## Asic4 (Acid-sensing ion channel 4) in Mus musculus

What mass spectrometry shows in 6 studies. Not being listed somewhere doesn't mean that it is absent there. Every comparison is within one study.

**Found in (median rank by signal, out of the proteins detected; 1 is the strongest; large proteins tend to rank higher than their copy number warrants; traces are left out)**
  striatum  rank 4800 of 8300 (2 studies, 4700 to 4800)
  retina  rank 4600 of 7500 (2 studies, 3900 to 5400)

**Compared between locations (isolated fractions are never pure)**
  lung vs liver [Mus musculus membranes]: 3.1x lower (n=3)

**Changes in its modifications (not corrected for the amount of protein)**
  S503 phosphorylation (Q7TNS7): high KCl (56 mM, 5 min) vs low KCl (5.6 mM, 5 min) [cultured hippocampal neurons from mouse embryos (DIV21)]: 2x lower (n=4)